## PBANKA_0601600 conserved protein, unknown function, Plasmodium berghei

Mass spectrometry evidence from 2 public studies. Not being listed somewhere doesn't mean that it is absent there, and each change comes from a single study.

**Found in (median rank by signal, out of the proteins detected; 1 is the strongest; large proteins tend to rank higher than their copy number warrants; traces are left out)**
• zygotes [rank 800 of 1200 (1 study)]

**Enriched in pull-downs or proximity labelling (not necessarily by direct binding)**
• mCherry-PP1c pull-down vs wild-type control pull-down, in anti-RFP pull-downs from Plasmodium berghei ANKA gametocytes: 630x (n=5)
• mCherry-PP1c pull-down vs wild-type control pull-down, in anti-RFP pull-downs from Plasmodium berghei ANKA schizonts: 520x (n=5)